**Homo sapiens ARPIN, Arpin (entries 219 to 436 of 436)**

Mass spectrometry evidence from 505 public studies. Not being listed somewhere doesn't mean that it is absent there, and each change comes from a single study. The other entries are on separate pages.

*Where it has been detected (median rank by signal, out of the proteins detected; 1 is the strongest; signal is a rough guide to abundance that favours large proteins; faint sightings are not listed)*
• lung tumor	#2900 of 4700 (1 study)
• perirhinal cortex	#2900 of 4900 (1 study)
• MDA-MB-231 cells	#3200 of 5800 (18 studies, middle half 2600 to 3800)
• induced hepatocytes	#3200 of 5900 (1 study)
• A431 cells	#3700 of 7900 (3 studies, 3000 to 5400)
• LNCaP cells	#3400 of 6600 (3 studies, 2400 to 3500)
• diffuse intrinsic pontine glioma cells	#2700 of 4100 (1 study)
• bronchial epithelial cells	#3100 of 5500 (1 study)
• C-28/I2 cells	#2600 of 3800 (1 study)
• HaCaT cells	#3700 of 7700 (2 studies, 3600 to 3900)
• intestinal epithelial cell monolayers	#3200 of 5500 (1 study)
• MCF-7 cells	#3700 of 7400 (5 studies, 1300 to 5700)
• DLD-1 cells	#4000 of 8900 (3 studies, 3000 to 4400)
• SKOV3-IP1 cells	#3400 of 6300 (1 study)
• bone marrow mesenchymal stromal cells	#3300 of 5800 (1 study)
• Huh7 xenograft tumor (Homo sapiens with Mus musculus)	#2900 of 4400 (1 study)
• lentoid bodies	#4000 of 8700 (1 study)
• iPSC-derived cardiac cells	#3600 of 6800 (1 study)
• DKFZ-BT40 cells	#3200 of 5600 (1 study)
• hTERT RPE-1 cells	#3800 of 7800 (2 studies, 3300 to 4300)
• A549-ACE2 cells	#3200 of 5400 (2 studies, 2800 to 3500)
• primary hepatocytes	#3200 of 5400 (2 studies, 2500 to 3900)
• entorhinal cortex	#3000 of 4800 (1 study)
• embryonic stem cells	#4000 of 8400 (2 studies, 3400 to 4600)
• bronchial epithelial cells (Homo sapiens with Severe acute respiratory syndrome-related coronavirus)	#3200 of 5400 (1 study)
• iPSC-derived retinal pigment epithelium	#3800 of 7600 (1 study)
• OV81.2 cells	#3700 of 7200 (1 study)
• QBI-293 cells	#3600 of 7000 (1 study)
• gastric cancer cell lines	#3800 of 7500 (1 study)
• neural stem cells	#4000 of 8400 (2 studies, 2800 to 5300)
• kidney tubular epithelial cells	#4200 of 9200 (1 study)
• Caco-2 cells (Homo sapiens with Severe acute respiratory syndrome coronavirus 2)	#3200 of 5200 (1 study)
• HCT116 cells	#4000 of 7800 (7 studies, 3400 to 5700)
• EBC-1 cells	#3800 of 7100 (1 study)
• bronchial epithelial cells (Homo sapiens with Severe acute respiratory syndrome coronavirus 2)	#3300 of 5400 (1 study)
• iPSC-derived cardioids	#3000 of 4600 (1 study)
• AsPC-1 cells	#3700 of 6700 (1 study)
• RPE-1 cells	#3000 of 4600 (1 study)
• urothelial cells (Homo sapiens with BK polyomavirus)	#3900 of 7500 (1 study)
• THP-1 macrophages (Homo sapiens with Vaccinia virus)	#3800 of 7200 (1 study)
• colon	#3000 of 4500 (2 studies, 2800 to 3300)
• urinary bladder	#3100 of 4600 (1 study)
• HaCaT cells (Homo sapiens with Human alphaherpesvirus 1)	#3400 of 5800 (1 study)
• SK-MEL-28 cells	#4700 of 11000 (1 study)
• skin fibroblasts	#3000 of 4400 (3 studies, 2600 to 3200)
• low-grade serous ovarian carcinoma cell lines	#3400 of 5500 (1 study)
• myotubes	#3200 of 4800 (1 study)
• cholangiocytes	#4000 of 7500 (1 study)
• induced neurons	#4000 of 7600 (3 studies, 3700 to 4400)
• SW480 cells	#3900 of 7400 (6 studies, 3300 to 5900)
• Huh7 cells	#4000 of 7600 (7 studies, 2600 to 4600)
• U251 cells	#3700 of 6600 (2 studies, 3400 to 4100)
• urothelial cells	#4000 of 7500 (1 study)
• Capan-2 cells	#3200 of 4900 (1 study)
• CA1 region of hippocampus	#3400 of 5300 (1 study)
• ARPE-19 cells	#3700 of 6600 (2 studies, 2700 to 4800)
• liver	#3400 of 5400 (6 studies, 3000 to 4600)
• SK-MEL-147 cells	#4100 of 8000 (1 study)
• DKFZ-BT66 cells	#3500 of 5700 (1 study)
• KM12L4a cells	#3500 of 5600 (1 study)
• HCT-15 cells	#3600 of 5900 (2 studies, 3400 to 3700)
• kidney cortex	#3600 of 6200 (1 study)
• WM239A cells	#3900 of 7200 (1 study)
• aortic smooth muscle cells	#3400 of 5300 (1 study)
• SW1463 cells	#4300 of 8600 (1 study)
• A549-ACE2 cells (Homo sapiens with Severe acute respiratory syndrome-related coronavirus)	#3500 of 5700 (1 study)
• iPSC-derived myoblasts	#3500 of 5700 (1 study)
• OECM-1 cells	#3800 of 6700 (1 study)
• HepG2 cells	#4100 of 7700 (7 studies, 3100 to 5000)
• umbilical vein endothelial cells	#3500 of 5600 (2 studies, 3400 to 3700)
• ovarian clear cell carcinoma cells	#3700 of 6100 (1 study)
• liver sinusoidal endothelial cells	#3900 of 6800 (1 study)
• IMR-90 cells	#4400 of 8500 (1 study)
• AML cells	#3900 of 6600 (1 study)
• coronary artery endothelial cells	#3300 of 4800 (1 study)
• A2780 cells	#4100 of 7300 (3 studies, 3100 to 4500)
• anterior lens capsule	#3600 of 5500 (1 study)
• renal proximal tubular epithelial cells (Homo sapiens with BK polyomavirus)	#4200 of 7500 (1 study)
• cultured cancer cells	#4500 of 8300 (1 study)
• colon cancer cells	#3800 of 6100 (1 study)
• renal proximal tubular epithelial cells	#4200 of 7500 (1 study)
• KM12SM cells	#4000 of 6700 (1 study)
• glioblastoma cells	#4600 of 8700 (2 studies, 4200 to 4900)
• organotypic epidermis	#4100 of 6700 (1 study)
• HEK293T cells (Homo sapiens with Severe acute respiratory syndrome coronavirus 2)	#3600 of 5200 (1 study)
• T-REx-293 cells	#4700 of 8900 (1 study)
• IGROV1 cells	#3600 of 5200 (1 study)
• NCI-H2030 cells	#4000 of 6500 (2 studies, 2900 to 5100)
• Calu-3 cells (Homo sapiens with Severe acute respiratory syndrome coronavirus 2)	#4300 of 7400 (1 study)
• cultured breast cell line	#4200 of 6900 (1 study)
• HFFF2 cells (Homo sapiens with Human betaherpesvirus 5)	#4200 of 6800 (1 study)
• PANC-1 cells	#4300 of 7200 (2 studies, 4000 to 4600)
• THP-1 cells	#4200 of 6600 (2 studies, 3600 to 4700)
• NCI-H1975 cells	#4600 of 7900 (1 study)
• CD34+ hematopoietic stem/progenitor cells	#4300 of 7000 (1 study)
• PC-3 cells	#4600 of 7900 (2 studies, 4200 to 4900)
• mobilized peripheral blood CD34+ cells	#4700 of 8300 (1 study)
• HT-1080 cells	#4800 of 8500 (2 studies, 3900 to 5600)
• 1321N1 cells	#5500 of 11000 (1 study)
• colorectal cancer organoids	#4200 of 6400 (1 study)
• HFFF-TERT fibroblasts (Homo sapiens with Human betaherpesvirus 5)	#4400 of 7000 (2 studies, 3700 to 5200)
• HEK293 Flp-In cells	#4900 of 8400 (1 study)
• fibroblasts (Homo sapiens with human cytomegalovirus)	#4400 of 6600 (1 study)
• PEO1 cells	#4300 of 6300 (1 study)
• dermal microvascular endothelial cells	#4400 of 6500 (1 study)
• Jurkat cells	#4600 of 7200 (2 studies, 4500 to 4700)
• HPAC cells	#4300 of 6100 (1 study)
• skin tumor	#4400 of 6500 (1 study)
• MIA PaCa-2 cells	#4900 of 7700 (2 studies, 4700 to 5000)
• Huh7 cells (Homo sapiens with MERS coronavirus)	#4600 of 6900 (1 study)
• MV4-11 cells	#5200 of 8400 (2 studies, 5100 to 5200)
• hippocampal graft (Homo sapiens with Mus musculus)	#5000 of 7600 (1 study)
• Flp-In 293 cells	#5000 of 7700 (1 study)
• hESC-derived organoids	#4900 of 7200 (1 study)
• placenta barrier model	#5000 of 7200 (1 study)
• valve interstitial cells	#5200 of 7600 (1 study)
• BLM cells	#5300 of 7700 (1 study)
• trophectoderm-like cells	#5800 of 8600 (1 study)

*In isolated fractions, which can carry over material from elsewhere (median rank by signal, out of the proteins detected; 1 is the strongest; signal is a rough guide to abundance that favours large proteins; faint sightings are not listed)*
• foreskin fibroblasts, cytoplasm	#1500 of 5900 (1 study)
• fibroblasts, cytosol	#1800 of 6100 (1 study)

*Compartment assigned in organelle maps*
• cytosol (UniProt gives cell projection and lamellipodium)	U2OS cells, Flp-In 293 cells, A549 cells

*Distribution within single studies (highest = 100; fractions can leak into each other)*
• prostate cancer cell lines 100, autonomic ganglia cancer cell lines 97, endometrium cancer cell lines 86, pleura cancer cell lines 81, down to haematopoietic and lymphoid cancer cell lines 11
• foreskin fibroblasts 100, embryoid bodies 59, induced pluripotent stem cells 34
• HT-29 cells 100, RKO cells 59, induced pluripotent stem cells 36
• SK-N-AS cells 100, HEK293T cells 72, CAL-33 cells 39, Jurkat cells 19
• white adipose tissue 100, stromal vascular fraction 62, adipocytes 33
• SNU-387 cells 100, PLC/PRF/5 cells 88, Hep3B cells 60, Huh7 cells 60, down to HLE cells 26
• A431 cells 100, LPS141 cells 81, SK-MEL-147 cells 74, NCI-H1975 cells 60, down to SK-MEL-2 cells 19
• Panc 10.05 cells 100, AsPC-1 cells 74, PANC-1 cells 48, HPAC cells 45, down to SW1990 cells 12
• SNU-387 cells 100, PLC/PRF/5 cells 87, Huh7 cells 60, Hep3B cells 60, down to HLE cells 26
• NCI-H1437 cells culture medium 100, NCI-H1975 cells culture medium 55, NCI-H23 cells culture medium 21
• fractions of neural stem cells: cytosol 100, whole 73, nucleus 50

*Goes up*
• 22Rv1 prostate cancer cells vs benign RWPE-1 cells, both in MEM [human 22Rv1 prostate cancer cells vs human RWPE-1 benign prostate epithelial cells]: 1.7-fold (n=3)
• SARS-CoV-2 infection (24 h) vs mock [human Calu-3 cells]: 1.4-fold (n=3)
• Torin vs DMSO [cultured human cells (FamC set)]: 1.5-fold (n=4)
• embryoid bodies vs iPSCs [embryoid bodies differentiated from human hi12 iPSCs vs human hi12 induced pluripotent stem cells]: 1.6-fold (n=3)
• embryoid body differentiation vs undifferentiated stem cells [embryoid bodies differentiated from human H9 embryonic stem cells vs human H9 embryonic stem cells]: 1.6-fold (n=3)
• ATP5F1B knockout vs wild type [human HEK293 cells]: 1.6-fold (n=3)
• doxycycline-induced SPG7 E409Q vs uninduced (DMSO) [human HEK cells with inducible His-tagged SPG7]: 1.8-fold (n=5)
• cysteine-free medium vs complete medium (24 h) [human HEK293T cells]: 1.5-fold (n=4)
• LYN knockout vs wild type [secreted proteins in serum-free conditioned medium of human HS-5 bone marrow stromal cells]: quantified only in LYN KO (n=3)
• induced hepatocytes vs iPSCs, both control [induced hepatocytes differentiated from human iPSCs in culture vs human induced pluripotent stem cells]: quantified only in iHep control (n=5)
• Ngn2-induced neurons (18 days) vs hiPSCs [human hiPSC-derived Ngn2-induced neurons vs human hiPSCs]: 3.6-fold (n=2)
• day 2 vs day 0 of neuronal differentiation [H9 human embryonic stem cells differentiating into induced neurons by NGN2 induction]: 2.6-fold (n=2)
• day 4 vs day 0 of neuronal differentiation [H9 human embryonic stem cells differentiating into induced neurons by NGN2 induction]: 3.4-fold (n=2)
• day 6 vs day 0 of neuronal differentiation [H9 human embryonic stem cells differentiating into induced neurons by NGN2 induction]: 3.7-fold (n=2)
• day 8 vs day 0 of neuronal differentiation [H9 human embryonic stem cells differentiating into induced neurons by NGN2 induction]: 3.2-fold (n=2); this study has 2 more such comparisons
• day 7 of neuronal induction vs undifferentiated iPSCs [human iPSC-derived cells carrying doxycycline-inducible NGN2, cultured feeder-free]: 2.9-fold (n=3)
• day 14 of neuronal induction vs undifferentiated iPSCs [human iPSC-derived cells carrying doxycycline-inducible NGN2, cultured feeder-free]: 3.6-fold (n=3)
• day 17 of differentiation vs day 0 [human induced pluripotent stem cells differentiated into keratinocytes in culture]: 1.9-fold (n=5)
• passage 0 vs day 17 of differentiation [human induced pluripotent stem cells differentiated into keratinocytes in culture]: 1.6-fold (n=5)
• day 3 of neuronal differentiation vs undifferentiated iPSCs [human KOLF2.1J iPSCs differentiated into neurons in culture]: 5.1-fold (n=5)
• day 7 of neuronal differentiation vs undifferentiated iPSCs [human KOLF2.1J iPSCs differentiated into neurons in culture]: 3.4-fold (n=5)
• day 10 of neuronal differentiation vs undifferentiated iPSCs [human KOLF2.1J iPSCs differentiated into neurons in culture]: 5.4-fold (n=5)
• day 14 of neuronal differentiation vs undifferentiated iPSCs [human KOLF2.1J iPSCs differentiated into neurons in culture]: 6-fold (n=5); this study has 2 more such comparisons
• day 34 vs day 22 of differentiation [kidney organoids differentiated from human induced pluripotent stem cells]: 1.9-fold (n=3)
• MALAT1 knockdown vs negative control [human LM3 hepatocellular carcinoma cells]: quantified only in MALAT1 knockdown (n=3)
• day 15 of differentiation vs day 0, wild type [human LUHMES cells differentiated towards neurons in culture]: 3.7-fold (n=3)
• IGF1 supplementation vs none, day 3 of differentiation [primary human myotubes differentiated in culture from skeletal muscle myoblasts in serum-free medium]: 1.7-fold (n=4)
• RMC-7977 (168 h) vs DMSO [human PANC-1 pancreatic cancer cells]: 1.9-fold (n=3)
• day 3 vs day 0 of neuronal induction, 2D culture [human ReNcell neural stem cells differentiated into neurons]: 1.4-fold (n=2)
• day 8 vs day 0 of neuronal induction, 2D culture [human ReNcell neural stem cells differentiated into neurons]: 2-fold (n=2)
• day 18 vs day 0 of neuronal induction, 2D culture [human ReNcell neural stem cells differentiated into neurons]: 1.7-fold (n=2)
• day 3 vs day 0 of neuronal induction, 3D culture [human ReNcell neural stem cells differentiated into neurons]: 1.3-fold (n=2)
• semantic dementia vs non-demented controls [laser-microdissected grey matter of temporal cortex from human post-mortem brain]: 1.6-fold (n=22)
• temozolomide for 3 days vs untreated [human U251 glioblastoma cells under continuous temozolomide treatment]: 1.9-fold (n=5)
• temozolomide for 6 days vs untreated [human U251 glioblastoma cells under continuous temozolomide treatment]: 1.7-fold (n=5)

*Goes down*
• BRAF-inhibitor-resistant A375R vs parental A375, both DMSO-treated [BRAF-inhibitor-resistant human A375R melanoma cells selected with PLX4032 vs human A375 melanoma cells]: 1.8-fold (n=4)
• actinomycin D + nutlin-3a vs untreated [human A549 lung carcinoma cells (lysate)]: 2-fold (n=3)
• adrenocortical tumour vs normal adrenal tissue [adrenal gland tissue from children]: 1.6-fold (n=32)
• c9+FTLD-TDP vs healthy control [brain tissue from human donors]: 1.6-fold (n=10)
• colorectal adenocarcinoma vs matched benign colonic mucosa [colorectal adenocarcinoma tissue of colorectal cancer patients vs colonic mucosa of colorectal cancer patients]: 1.6-fold (n=15)
• indisulam (24 h) vs DMSO [human HCT116 cells]: 1.6-fold (n=6)
• MG132 vs DMSO in complete medium [human HEK293T cells]: 1.6-fold (n=4)
• MLN4924 vs DMSO in complete medium [human HEK293T cells]: 1.6-fold (n=4)
• MG132 vs DMSO in cysteine-free medium [human HEK293T cells]: 2.1-fold (n=4)
• MLN4924 vs DMSO in cysteine-free medium [human HEK293T cells]: 1.6-fold (n=4)
• iPSC 201B7 vs parental dermal fibroblasts [human induced pluripotent stem cells 201B7 vs human dermal fibroblasts HDF1388 in culture]: 4.5-fold (n=3)
• day 7 of differentiation vs day 0 iPSCs [human Ff-I01 iPSCs differentiated into hepatocyte-like cells in 2D culture]: 2.4-fold (n=3)
• day 9 of differentiation vs day 0 iPSCs [human Ff-I01 iPSCs differentiated into hepatocyte-like cells in 2D culture]: 2.1-fold (n=3)
• day 11 of differentiation vs day 0 iPSCs [human Ff-I01 iPSCs differentiated into hepatocyte-like cells in 2D culture]: 1.9-fold (n=3)
• day 13 of differentiation vs day 0 iPSCs [human Ff-I01 iPSCs differentiated into hepatocyte-like cells in 2D culture]: 2.4-fold (n=3); this study has 2 more such comparisons
• basal-out suspension culture vs Matrigel culture, both in differentiation medium for 6 days [human jejunal enteroids derived from adult stem cells]: 2.4-fold (n=4)
• chronic BRAF-inhibitor resistant vs parental, both DMSO-treated [human K029A melanoma cells]: 1.7-fold (n=3)
• palbociclib (7 days) vs DMSO, in serum-containing medium [human MDA-MB-231 breast cancer cells]: 1.6-fold (n=2)
• palbociclib (7 days) vs DMSO, serum-free medium for the last 24 h [human MDA-MB-231 breast cancer cells]: 1.7-fold (n=3)
• pancreatoblastoma vs normal [formalin-fixed paraffin-embedded pancreas tissue from people]: 1.8-fold (n=9)
• JWJ-01-306 (3 days) vs DMSO [human pancreatic ductal adenocarcinoma cells]: 5-fold (n=3)
• JWJ-01-306 (5 days) vs DMSO [human pancreatic ductal adenocarcinoma cells]: 5.7-fold (n=3)
• palbociclib 6 days vs 2 days [human RPE1 cells arrested in G1 with palbociclib]: 1.7-fold (n=3)
• palbociclib alone (enlarged) vs palbociclib plus Torin1 for 6 days [human RPE1 cells arrested in G1 with palbociclib]: 1.9-fold (n=3)
• enlarged cells vs contact-inhibited cells, both in palbociclib for 6 days [human RPE1 cells arrested in G1 with palbociclib]: 1.8-fold (n=3)
• 7 days after wounding vs 1 day after wounding [full-thickness skin biopsies from leg wounds of healthy older adults]: 1.3-fold (n=14)
• MVA infection (12 h) vs mock-infected (12 h) [PMA-differentiated human THP-1 macrophages]: 1.4-fold (n=2)
• MVA infection with cytosine arabinoside (12 h) vs mock-infected (12 h) [PMA-differentiated human THP-1 macrophages]: 1.3-fold (n=2)
• temozolomide for 21 days vs untreated [human U251 glioblastoma cells under continuous temozolomide treatment]: 1.6-fold (n=5)
• reconditioning with whole blood vs decellularized [tissue-engineered human veins]: 1.6-fold (n=15)

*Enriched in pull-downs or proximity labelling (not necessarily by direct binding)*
• mycBirA*-Rab11a vs mycBirA* alone [streptavidin pull-downs from human A2780 ovarian cancer cells expressing mycBirA*]: 2.1-fold (n=4)
• BirA*-FLAG-HDLBP induced (doxycycline) vs uninduced, both with biotin [streptavidin pull-downs of biotinylated proteins from human HEK293 Flp-In T-REx cells carrying BirA*-FLAG-HDLBP]: quantified only in HDLBP BioID (n=2)
• GFP-NRBP1 pull-down vs wild-type cells (no GFP), untreated [anti-GFP pull-downs from human HEK293 cells]: 3.9-fold (n=5, technical repeats)
• GFP-NRBP1 pull-down vs wild-type cells (no GFP), both treated with 0.5 M sorbitol for 30 min [anti-GFP pull-downs from human HEK293 cells]: 3.5-fold (n=5, technical repeats)
• HA-miniTurboID-DPP9 S730A pull-down vs cells without bait, both with thapsigargin [streptavidin pull-downs of biotinylated proteins from human HEK293 DPP9 knockout Flp-In T-REx cells]: quantified only in mTB-DPP9 S730A bait (n=2)
• APEX2-HspB2 with equimolar HspB3 vs APEX2-NLS control [streptavidin pull-downs of biotinylated proteins from human HEK293T cells]: quantified only in HspB2 + HspB3 equimolar (n=2)
• DDR1 pY484 phosphopeptide pull-down vs blocked beads [pull-downs from a mixed lysate of human Jurkat, MCF-7, MV4-11 and SK-N-BE2 cells]: 3.4-fold (n=14, technical repeats)

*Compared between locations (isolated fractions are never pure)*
• primary adipocytes vs stromal vascular fraction [Homo sapiens]: 1.9-fold lower (n=7)
• fibroblastic foci vs IPF alveoli [laser-capture microdissected formalin-fixed lung tissue from humans]: 4.7-fold lower (n=12)
• fibroblasts vs iPSCs [Homo sapiens]: 2.9-fold higher (n=3)
• HepG2 cells vs PH5CH hepatocytes [Homo sapiens]: 2.1-fold lower (n=3)
• HLE cells vs PH5CH hepatocytes [Homo sapiens]: 2.1-fold lower (n=3)
• HT-29 cells vs iPSCs [Homo sapiens]: 2.8-fold higher (n=3)
• nucleus vs cytosol [human neural stem cells]: 2-fold lower (n=4)
• hSYN1::dTomato+ neurons vs SOX2::EGFP+ progenitors at day 40 [Homo sapiens]: 1.4-fold lower (n=3)
• hSYN1::dTomato+ neurons vs SOX2::EGFP+ progenitors at day 90 [Homo sapiens]: 1.4-fold lower (n=3)
• ductal organoids vs exocrine tissue [Homo sapiens]: 2.3-fold lower (n=2)
• islets vs exocrine tissue, non-pregnant [Homo sapiens]: 2.1-fold lower (n=6)
• RKO cells vs iPSCs [Homo sapiens]: 1.7-fold higher (n=3)
• whole adipose tissue vs stromal vascular fraction [Homo sapiens]: 1.6-fold higher (n=7)

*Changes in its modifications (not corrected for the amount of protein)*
• S194 phosphorylation (Q7Z6K5): 10% serum (10 min) vs untreated [human cardiac myocytes (HCM) in culture]: 3.9-fold higher (n=4)